== Probable malate dehydrogenase (mdh), Pseudomonas putida [Q88Q44] ==

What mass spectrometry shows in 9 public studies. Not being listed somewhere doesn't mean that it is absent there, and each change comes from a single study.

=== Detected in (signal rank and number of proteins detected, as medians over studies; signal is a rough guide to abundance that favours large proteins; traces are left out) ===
  cultured cells	#1000 of 2100 (7 studies, 700 to 1500)

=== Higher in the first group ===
  Pseudomonas putida KT2440 wild-type strain cultures; acetate vs glucose as carbon source: 2.8x (n=3)
  Pseudomonas putida KT2440 engineered strain 2595; 24 h vs 8 h in deepwell plates: 5.8x (n=3)
  Pseudomonas putida KT2440 engineered strain 2595; 24 h vs 8 h in tubes: 5.6x (n=3)
  Pseudomonas putida KT2440 engineered strain 2595; 48 h vs 8 h in tubes: 11x (n=3)
  rhamnolipid-producing Pseudomonas putida JAG1 (KT2440 derivative) cells grown in M9 mineral medium; acetate vs glucose as sole carbon source: 1.7x (n=5)

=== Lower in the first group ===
  Pseudomonas putida KT2440 cells; 0.5 uM PQQ vs DMSO, start-phase culture: 1.6x (n=4)
  Pseudomonas putida KT2440 cells; 50 uM PQQ vs DMSO, start-phase culture: 2.5x (n=4)